NP_001006180.1 – ubiquitin-conjugating enzyme E2 L3, Gallus gallus

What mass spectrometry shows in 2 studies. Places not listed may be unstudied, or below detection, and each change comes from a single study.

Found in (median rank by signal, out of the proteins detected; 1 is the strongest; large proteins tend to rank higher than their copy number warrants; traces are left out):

  DF-1 cells (Gallus gallus with Infectious bursal disease virus) [rank 440 of 2900 (1 study)]
  DF-1 cells [rank 690 of 2800 (1 study)]
  upper beak epithelium [rank 520 of 1500 (1 study)]
  egg tooth [rank 540 of 1400 (1 study)]